Title: Stk38, Serine/threonine-protein kinase 38, Mus musculus [Q91VJ4]

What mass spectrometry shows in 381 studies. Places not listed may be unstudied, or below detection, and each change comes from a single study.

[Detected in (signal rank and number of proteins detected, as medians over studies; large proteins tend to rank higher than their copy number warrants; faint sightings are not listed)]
- lens fiber cells — no. 470 of 2300 (1 study)
- bone marrow neutrophils — no. 920 of 4000 (3 studies, 770 to 1800)
- blood myeloid cells — no. 1100 of 6000 (1 study)
- CD4+ T cells — no. 1200 of 6600 (8 studies, middle half 1100 to 1600)
- spinal cord macrophages — no. 1400 of 8400 (1 study)
- naive CD8+ T cells — no. 1100 of 4700 (2 studies, 660 to 1500)
- spleen T cells — no. 940 of 3300 (1 study)
- lung neutrophils — no. 1100 of 4000 (2 studies, 860 to 1300)
- bone marrow monocytes — no. 1100 of 4100 (1 study)
- naive CD4+ T cells — no. 1200 of 3800 (3 studies, 840 to 1500)
- spermatocytes — no. 1600 of 7000 (1 study)
- Hoxb8-derived neutrophils — no. 1200 of 3900 (1 study)
- thymus — no. 1800 of 7800 (3 studies, 800 to 2200)
- dorsal root ganglion macrophages — no. 880 of 1900 (1 study)
- lymph node T cells — no. 1800 of 7000 (1 study)
- diaphragm — no. 1700 of 6100 (1 study)
- glomeruli — no. 2100 of 9700 (1 study)
- preosteoclasts — no. 1600 of 5600 (1 study)
- spleen B cells — no. 1700 of 5900 (2 studies, 1500 to 1900)
- bone marrow pro/pre-B cells — no. 1400 of 4200 (1 study)
- embryo — no. 1700 of 5400 (2 studies, 260 to 3000)
- immortalized macrophages — no. 1600 of 4900 (1 study)
- hematopoietic progenitor cells — no. 1900 of 6600 (1 study)
- embryo head — no. 2000 of 7400 (1 study)
- preMegE bone marrow progenitors — no. 1500 of 4200 (1 study)
- synovial fluid cells — no. 1300 of 3100 (1 study)
- pluripotent stem cells — no. 2000 of 7000 (1 study)
- peritoneal macrophages — no. 2000 of 6800 (1 study)
- splenic red pulp macrophages — no. 2000 of 6400 (1 study)
- bone marrow inflammatory monocytes — no. 2100 of 6700 (1 study)
- natural killer cells — no. 1800 of 4600 (2 studies, 1600 to 1900)
- AML cells — no. 2000 of 5600 (1 study)
- rectus femoris muscle — no. 1400 of 2700 (1 study)
- CD8+ T cells — no. 2200 of 6700 (12 studies, middle half 1500 to 2900)
- blood progenitor cells — no. 2400 of 8300 (1 study)
- Th2 cells — no. 2300 of 7200 (2 studies, 2200 to 2300)
- marginal zone B cells — no. 1900 of 4900 (1 study)
- γδT17 cells — no. 2100 of 6100 (1 study)
- splenic marginal zone B cells — no. 1900 of 4900 (1 study)
- B16-F10 cells — no. 2300 of 7400 (1 study)
- gastric epithelial cells — no. 1800 of 4400 (1 study)
- cultured microglia — no. 2300 of 7000 (1 study)
- bone marrow — no. 2200 of 6200 (3 studies, 1600 to 2400)
- lens — no. 1500 of 3100 (2 studies, 1400 to 1700)
- activated CD4+ T cells — no. 1900 of 4600 (2 studies)
- spleen — no. 2400 of 7000 (10 studies, middle half 1900 to 2900)
- inhibitory forebrain neurons — no. 1700 of 3800 (1 study)
- colon epithelial cells — no. 2300 of 6800 (3 studies, 1500 to 3800)
- spermatogonia — no. 2400 of 7300 (1 study)
- hepatocytes — no. 2500 of 7600 (3 studies, 2100 to 4100)
- activated B cells — no. 2500 of 7800 (2 studies, 2200 to 2900)
- kidney glomerulus — no. 2700 of 8800 (1 study)
- sciatic nerve — no. 2400 of 6700 (4 studies, 630 to 3800)
- T cells — no. 2300 of 6100 (3 studies, 1500 to 3300)
- bone marrow-derived macrophages — no. 2100 of 5100 (11 studies, middle half 1800 to 2200)
- lung fibroblasts — no. 2500 of 7100 (1 study)
- bone marrow-derived dendritic cells — no. 1700 of 3200 (1 study)
- Hoxb8-derived macrophages — no. 2100 of 5100 (2 studies, 1900 to 2400)
- T-cell blasts — no. 1900 of 4100 (1 study)
- ovary — no. 2500 of 6900 (2 studies, 1600 to 3400)
- preCFU-E bone marrow progenitors — no. 2000 of 4400 (1 study)
- skeletal muscle — no. 2000 of 4200 (6 studies, 1600 to 3500)
- lung — no. 2400 of 6300 (13 studies, middle half 2100 to 2900)
- heart left ventricle — no. 2100 of 4700 (2 studies, 1900 to 2300)
- muscle — no. 1800 of 3500 (1 study)
- Hepa 1-6 cells — no. 2400 of 6100 (2 studies, 2300 to 2500)
- leukemia stem cells — no. 2400 of 6100 (2 studies, 2300 to 2500)
- nucleus pulposus — no. 2000 of 4300 (1 study)
- reticulocytes — no. 1600 of 2700 (1 study)
- pancreas — no. 2700 of 7400 (2 studies)
- left atrium — no. 2300 of 5300 (2 studies, 2100 to 2400)
- spinal cord stem cell cultures — no. 2200 of 4900 (1 study)
- LLC cells — no. 2300 of 5500 (1 study)
- B cells — no. 2600 of 6800 (2 studies, 1500 to 3600)
- right atrium — no. 2300 of 5500 (2 studies, 2200 to 2500)
- right ventricle — no. 2200 of 4900 (3 studies, 2100 to 3200)
- glomerulus — no. 2500 of 6100 (3 studies, 2400 to 3200)
- gastruloids — no. 2300 of 5000 (1 study)
- podocytes — no. 2400 of 5500 (2 studies, 1800 to 2900)
- N9 microglia — no. 2600 of 6300 (1 study)
- gastrocnemius muscle — no. 2100 of 4100 (3 studies, 1900 to 2300)
- stomach — no. 2900 of 7700 (3 studies, 2100 to 3300)
- B16 cells — no. 2500 of 5600 (1 study)
- brain endothelial cells — no. 2500 of 5500 (3 studies, 1700 to 2800)
- left ventricle — no. 2300 of 4900 (4 studies, 1800 to 3200)
- liver endothelial cells — no. 2100 of 4100 (1 study)
- soleus muscle — no. 2300 of 4900 (4 studies, 1900 to 3000)
- liver sinusoidal endothelial cells — no. 2700 of 6500 (1 study)
- NSC-34 cells — no. 2700 of 6300 (1 study)
- activated splenocytes — no. 2400 of 5000 (1 study)
- MutuDC cells — no. 2700 of 6400 (1 study)
- fetal liver HSPCs — no. 2100 of 3800 (1 study)
- Hoxb8 progenitor cells — no. 2400 of 4800 (1 study)
- cortical astrocytes — no. 2800 of 6500 (1 study)
- alveolar macrophages — no. 2200 of 4000 (1 study)
- RAW264.7 cells (Mus musculus with Streptococcus suis) — no. 1800 of 2800 (1 study)
- paw skin — no. 2900 of 6900 (2 studies, 2800 to 3000)
- immortalized bone marrow-derived macrophages — no. 2600 of 5400 (2 studies, 2400 to 2700)
- glomerular endothelial cells — no. 2200 of 4000 (1 study)
- macrophages — no. 2600 of 5500 (2 studies, 1600 to 3600)
- tibialis anterior muscle — no. 1900 of 2800 (1 study)
- Th17 cells — no. 2800 of 6000 (1 study)
- MH22a cells — no. 2800 of 6300 (1 study)
- adipose tissue — no. 2900 of 6500 (1 study)
- pre-B cells — no. 2000 of 3000 (2 studies, 1800 to 2100)
- blood basophils — no. 2200 of 3700 (1 study)
- mammary xenograft tumor (Homo sapiens with Mus musculus) — no. 3200 of 8100 (1 study)
- cortical neurons (Mus musculus with West Nile virus) — no. 2500 of 4800 (1 study)
- embryonic fibroblasts — no. 2900 of 6500 (17 studies, middle half 2400 to 3400)
- retinal progenitor cells — no. 2500 of 4700 (1 study)
- posterior presomitic mesoderm — no. 3100 of 7400 (1 study)
- visceral adipose tissue — no. 3400 of 8700 (1 study)
- embryonic stem cells — no. 2600 of 5000 (22 studies, middle half 2100 to 3100)
- somites — no. 3100 of 7500 (1 study)
- oocytes — no. 2200 of 3800 (4 studies, 1100 to 2800)
- lineage-negative bone marrow cells — no. 2300 of 4000 (1 study)
- cytotoxic T cells — no. 3000 of 6600 (5 studies, 2600 to 3400)
- proximal colon — no. 2800 of 5900 (1 study)
- anterior presomitic mesoderm — no. 3200 of 7500 (1 study)
- IMG microglial cells — no. 3200 of 7700 (2 studies, 2800 to 3700)
- iKras PDAC cells — no. 2600 of 5100 (1 study)
- neocortex — no. 2700 of 5100 (1 study)
- subcutaneous adipose tissue — no. 3500 of 8700 (1 study)
- colon — no. 3200 of 7500 (5 studies, 660 to 4200)
- ML-1 cells — no. 3100 of 7000 (1 study)
- pancreatic cancer organoids — no. 2700 of 5100 (1 study)
- head — no. 2800 of 5800 (1 study)
- round spermatids — no. 3000 of 6100 (2 studies, 2500 to 3400)
- testis — no. 3200 of 7200 (5 studies, 2800 to 4500)
- mesangial cells — no. 2200 of 3500 (1 study)
- forebrain — no. 3300 of 7600 (1 study)
- forearm bone — no. 3000 of 6400 (1 study)
- peripheral nerve — no. 2100 of 2900 (1 study)
- microglia — no. 2900 of 6000 (7 studies, 1600 to 4700)
- thoracic aorta — no. 3400 of 7900 (1 study)
- large intestine — no. 3300 of 7300 (1 study)
- mast cells — no. 3100 of 6600 (1 study)
- bEnd.3 cells — no. 2800 of 5300 (2 studies, 2100 to 3500)
- RAW264.7 cells — no. 2800 of 5300 (3 studies, 2300 to 3000)
- ileum — no. 3000 of 6100 (1 study)
- tenocytes — no. 3100 of 6200 (1 study)
- neuroblastoma tumor — no. 3500 of 8200 (2 studies, 3500 to 3600)
- NIH-3T3 cells — no. 3100 of 6200 (4 studies, 270 to 3200)
- intestinal organoids — no. 2900 of 5300 (2 studies, 2600 to 3100)
- AML12 cells — no. 3000 of 5800 (2 studies, 2700 to 3300)
- sublingual gland — no. 2500 of 3900 (1 study)
- subcutaneous white adipose tissue — no. 3100 of 6100 (3 studies, 3100 to 3900)
- liver — no. 3100 of 5900 (41 studies, middle half 2400 to 3600)
- distal colon — no. 3100 of 6000 (1 study)
- pericytes — no. 2800 of 5000 (1 study)
- intestinal epithelial cells — no. 3400 of 7300 (1 study)
- MII oocytes — no. 2900 of 5200 (2 studies, 2600 to 3300)
- striatum — no. 3600 of 7800 (1 study)
- heart — no. 2900 of 5200 (10 studies, middle half 2600 to 3200)
- gonadal adipose tissue — no. 3200 of 6400 (1 study)
- cecum — no. 2600 of 4200 (1 study)
- intestine — no. 3500 of 7600 (3 studies, 2400 to 5000)
- lung tumor — no. 2900 of 5000 (2 studies, 2800 to 2900)
- J774A.1 cells — no. 3100 of 5900 (1 study)
- epididymal white adipose tissue — no. 3000 of 5500 (4 studies, 2300 to 4100)
- femur — no. 3200 of 6200 (1 study)
- peritoneal exudate cells — no. 2800 of 4700 (1 study)
- calvaria — no. 2800 of 4600 (1 study)
- LM3 cells — no. 3100 of 5800 (1 study)
- Ba/F3 cells — no. 3000 of 5300 (2 studies, 2600 to 3400)
- astrocytes — no. 3400 of 6800 (2 studies, 2600 to 4200)
- kidney — no. 3300 of 6300 (14 studies, middle half 2500 to 3800)
- late 1-cell embryo — no. 3000 of 5200 (2 studies, 2900 to 3100)
- small intestine — no. 3200 of 6000 (2 studies, 3100 to 3300)
- pelvis — no. 3200 of 6100 (1 study)
- C2C12 cells — no. 3200 of 6100 (2 studies, 2100 to 4300)
- brown adipose tissue — no. 2800 of 4700 (5 studies, 2600 to 3300)
- BV-2 cells — no. 3300 of 6200 (3 studies, 2900 to 3800)
- peritoneal mast cells — no. 2900 of 4700 (1 study)
- late 2-cell embryo — no. 3100 of 5200 (2 studies, 2800 to 3300)
- submandibular gland — no. 2600 of 3900 (1 study)
- embryonic cerebral cortex — no. 3300 of 6200 (2 studies, 2800 to 3900)
- muscle stem cells — no. 3300 of 5900 (2 studies, 3000 to 3600)
- cancer-associated fibroblasts — no. 3200 of 5500 (1 study)
- Paneth cells — no. 2900 of 4600 (1 study)
- cortical neurons — no. 3200 of 5500 (5 studies, 2400 to 4100)
- Paneth cells (Mus musculus with Salmonella enterica) — no. 2900 of 4600 (1 study)
- colon (Mus musculus with Citrobacter rodentium) — no. 3000 of 4700 (1 study)
- liver-recruited macrophages — no. 3000 of 4600 (1 study)
- small cell lung cancer cells — no. 3400 of 5700 (1 study)
- fibroblasts — no. 4000 of 7900 (1 study)
- pancreatic epithelial cells — no. 3300 of 5400 (1 study)
- CGR8 cells — no. 3600 of 6000 (1 study)
- cerebellum — no. 3600 of 6000 (1 study)
- BMA3.1A7 cells — no. 3500 of 5500 (1 study)
- colon epithelium (Mus musculus with Citrobacter rodentium) — no. 3700 of 6300 (1 study)
- midbrain — no. 3300 of 5100 (1 study)
- mini-oocytes — no. 3700 of 6000 (1 study)
- kidney tubules — no. 3700 of 6100 (2 studies, 3200 to 4200)
- skin fibroblasts — no. 3500 of 5400 (1 study)
- spinal cord neural stem cells — no. 3500 of 5400 (1 study)
- MIN6 cells — no. 4300 of 8300 (1 study)
- gonadal white adipocytes — no. 4200 of 7600 (1 study)
- calvarial osteoblasts — no. 3400 of 4800 (1 study)
- primary myoblasts — no. 3800 of 6000 (1 study)
- pancreatic cancer cells — no. 4200 of 7100 (1 study)
- hippocampus — no. 4300 of 7300 (3 studies, 4100 to 5500)
- hippocampal neurons — no. 4400 of 7300 (2 studies, 3700 to 5200)
- retina — no. 4400 of 7300 (3 studies, 3500 to 5200)
- brain — no. 4800 of 7600 (7 studies, 3500 to 5700)
- cerebral cortex — no. 4800 of 7200 (3 studies, 4100 to 5200)
- primary neurons — no. 5400 of 9200 (1 study)

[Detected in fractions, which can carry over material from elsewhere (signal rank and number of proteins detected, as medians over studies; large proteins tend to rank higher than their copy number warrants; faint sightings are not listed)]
- T-cell blasts, T-cell immunological synaptosomes — no. 750 of 3300 (1 study)
- brain microvessels, microvascular fragments — no. 1600 of 9100 (1 study)
- bone marrow neutrophils, neutrophil extracellular traps — no. 1200 of 4600 (1 study)
- bone marrow, cytoplasm — no. 1700 of 7300 (1 study)

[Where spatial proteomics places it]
- cytoplasm — liver

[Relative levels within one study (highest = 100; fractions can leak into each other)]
- liver 100, kidney 71, brain 38
- thymus 100, spleen 41, lung 15
- cultured microglia 100, microglia 43, BV-2 cells 41
- liver 100, kidney 98, brain 48
- bone marrow 100, lung 98, spleen 82, stomach 73, down to brain 24
- paw skin 100, sciatic nerve 64, dorsal root ganglion 35, dorsal spinal cord 33
- fractions of neural stem cells: cytosol 100, whole 95, nucleus 39
- fractions of 4T1 cells: small extracellular vesicles 100, blebbisomes 83, large extracellular vesicles 57, motile vesicles 41, down to 2800 g pellet 22

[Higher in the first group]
- splenic CD23+ B cells from mice, purified and stimulated in vitro | TLR9 ligand added vs none, in wild-type B cells stimulated with anti-IgM and anti-CD40 | 1.4-fold (n=4)
- splenic CD23+ B cells from mice, purified and stimulated in vitro | TLR9 ligand added vs none, in Rock1 knockout B cells stimulated with anti-IgM and anti-CD40 | 1.4-fold (n=4)
- corpus callosum of mice | lysolecithin lesion at 7 dpi vs no injection | 1.9-fold (n=4)
- corpus callosum of mice | lysolecithin lesion at 14 dpi vs no injection | 2.1-fold (n=5)
- mouse embryonic fibroblasts and early iPSC colonies during reprogramming with Yamanaka factors | day 3 vs day 0 of reprogramming, CYLD-deficient | 2.1-fold (n=3)
- neutrophils differentiated from mouse Hoxb8 cells for 4 days vs mouse Hoxb8 cell-derived progenitors, before differentiation | day 4 neutrophils vs day 0 progenitors, control cells | 3-fold (n=3)
- mini-gut organoids grown from mouse Lgr5+ intestinal stem cells in Matrigel | differentiated enterocyte-like state (Wnt inhibition with IWP-2) vs crypt-like state (Wnt stimulation with CHIR99021) | 1.7-fold (n=3)
- mini-gut organoids grown in Matrigel from mouse Lgr5+ intestinal stem cells | differentiated (Wnt inhibition, IWP-2) vs crypt-like (Wnt stimulation, CHIR99021) | 1.7-fold (n=3)

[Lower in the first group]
- primary B cells from mouse lymph nodes, activated in culture | LPS + IL-4 stimulation vs naive | 1.8-fold (n=3)
- CD19+ B cells sorted from lymph nodes of adult C57BL/6 mice | LPS and IL-4 (24 h) vs naive | 1.7-fold (n=3)
- B cells purified from lymph nodes of adult C57BL/6 mice | anti-CD40 + IL-4 (40 h) vs naive | 2.1-fold (n=3)
- B cells purified from lymph nodes of adult C57BL/6 mice | anti-IgM (40 h) vs naive | 1.7-fold (n=3)
- B cells purified from lymph nodes of adult C57BL/6 mice | anti-IgM + anti-CD40 (40 h) vs naive | 2.3-fold (n=3)
- B cells purified from lymph nodes of adult C57BL/6 mice | anti-IgM + anti-CD40 + IL-4 (40 h) vs naive | 2.4-fold (n=3)
- B cells purified from lymph nodes of adult C57BL/6 mice | anti-IgM + IL-4 (40 h) vs naive | 2.2-fold (n=3)
- sorted CD45-intermediate B220-intermediate IgM-negative pro- and pre-B cell precursors from bone marrow of mice | leukemia with heterozygous mutant IL7R vs control pro/pre-B cells | 1.6-fold (n=3)
- sorted CD45-intermediate B220-intermediate IgM-negative pro- and pre-B cell precursors from bone marrow of mice | leukemia with homozygous mutant IL7R vs control pro/pre-B cells | 1.5-fold (n=3)
- primary CD4+ T cells from mice transduced with an empty vector | CD3/CD28 activation for 24 h vs non-stimulated, empty vector | 1.7-fold (n=4)
- primary CD4+ T cells from mice transduced with an empty vector | CD3/CD28 activation for 48 h vs non-stimulated, empty vector | 2-fold (n=4)
- CD8+ T cells from wild-type mice | CD3/CD28 stimulation for 48 h vs not stimulated, Foxk1 knockout | 2.2-fold (n=4)
- EpCAM+ colonic epithelial cells sorted from distal colon of C57BL/6 mice | wild-type C. rodentium-attached cells (6 dpi) vs uninfected | 1.8-fold (n=3)
- EpCAM+ colonic epithelial cells sorted from distal colon of C57BL/6 mice | CRM12 C. rodentium-attached cells (6 dpi) vs uninfected | 1.7-fold (n=3)
- mouse embryonic fibroblasts and early iPSC colonies during reprogramming with Yamanaka factors | CYLD-deficient vs wild-type, day 4 of reprogramming | 1.7-fold (n=3)
- mouse embryonic stem cells (E14TG2a) differentiated towards epiblast-like cells | 48 h of epiblast-like cell induction vs untreated | 1.8-fold (n=4)
- mouse embryonic stem cells (E14TG2a) differentiated towards epiblast-like cells | 72 h of epiblast-like cell induction vs untreated | 1.9-fold (n=4)
- mouse E14Tg2a embryonic stem cells | serum/LIF steady state vs 2iL ground state | 2-fold (n=3)
- mouse E14Tg2a embryonic stem cells | 2iL to serum/LIF for 1 day vs 2iL | 1.6-fold (n=3)
- mouse E14Tg2a embryonic stem cells | 2iL to serum/LIF for 7 days vs 2iL | 1.7-fold (n=3)
- epiblast-like cells differentiated for 48 h from mouse J1 embryonic stem cells vs naive mouse J1 embryonic stem cells cultured in 2i/LIF | epiblast-like cells (48 h differentiation) vs naive embryonic stem cells, both wild type | 3-fold (n=3)
- epididymal visceral white adipose tissue of mice | 8 weeks high-fat diet vs 8 weeks regular chow | 3.2-fold (n=5)
- mouse embryonic stem cell-derived gastruloids | 120 h vs 0 h | 1.7-fold (n=3)
- liver of mice | liver-specific Lonp1 knockout vs wild type | 1.6-fold (n=3)
- naive CD4+ T cells purified from spleens of mice | 24 h activation with anti-CD3/CD28 vs resting, young mice | 2-fold (n=3)
- flow-sorted splenic CD4+ T cells from Plasmodium chabaudi-infected mice at day 6 of infection | activated (CD11a-positive) vs control (CD11a-negative) CD4+ T cells, in P2rx7 knockout mice | 1.6-fold (n=3)

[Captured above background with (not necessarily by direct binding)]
- anti-FLAG pull-downs from nuclear lysates of mouse E14 embryonic stem cells grown in serum-LIF for 48 h | Zbtb2-FLAG pull-down vs untagged wild-type control pull-down | 2.8-fold (n=3)
- streptavidin pull-downs of biotinylated proteins from mouse im-PSC-C2 pancreatic fibroblasts | BirA*-p130Cas proximity labelling vs BirA* alone | quantified only in p130Cas bait (n=3)
- anti-FLAG pull-downs from conditionally immortalized mouse podocytes (hsMPs) expressing 3XFLAG-tagged protein | 3XFLAG-TAZ pull-down vs 3XFLAG-Ruby pull-down | quantified only in TAZ bait (n=5)

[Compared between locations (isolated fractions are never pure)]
- extracellular vesicles from mouse 4T1 breast cancer cells | MoVes vs small EVs | 2-fold lower (n=3)
- extracellular vesicles from mouse 4T1 breast cancer cells | MoVes vs large EVs | 1.5-fold lower (n=3)
- Mus musculus | isolated brain endothelial cells vs full brain tissue | 6.1-fold higher (n=4)
- Mus musculus | kidney vs brain | 1.8-fold higher (n=2)
- Mus musculus | kidney vs brain | 2-fold higher (n=2)
- Mus musculus | liver vs brain | 2.6-fold higher (n=2)
- Mus musculus | liver vs brain | 2.1-fold higher (n=2)
- Mus musculus membranes | lung vs liver | 14-fold lower (n=3)
- Mus musculus nuclear extract | lung vs liver, ZT7 | 1.7-fold higher (n=3)
- mouse neural stem cells | nucleus vs whole cell input | 2.4-fold lower (n=4)
- mouse neural stem cells | nucleus vs cytosol | 2.6-fold lower (n=4)
- Mus musculus | preCFU-E vs preMegE, both wild type | 1.7-fold lower (n=3)
- Mus musculus T-cell blasts | TIS vs parental cell lysate | 7.3-fold higher (n=3)
- Mus musculus T-cell blasts | exosomes vs parental cell lysate | 4-fold higher (n=3)
- Mus musculus T-cell blasts | TIS vs parental cell lysate | 6.2-fold higher (n=3)
- Mus musculus T-cell blasts | exosomes vs parental cell lysate | 2.7-fold higher (n=3)
- Mus musculus | thymus vs spleen | 2-fold higher (n=3)